## RIX7 AAA family ATPase in Candida albicans

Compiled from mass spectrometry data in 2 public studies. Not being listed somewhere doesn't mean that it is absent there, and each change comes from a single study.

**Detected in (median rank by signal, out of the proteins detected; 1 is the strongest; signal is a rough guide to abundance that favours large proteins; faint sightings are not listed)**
  cultured cells; #1900 of 4300 (1 study)

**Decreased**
  YNB-NAG vs YNB minimal medium — Candida albicans SC5314 cells — 4.9× (n=4)
  Lee medium vs YNB minimal medium — Candida albicans SC5314 cells — 3.4× (n=4)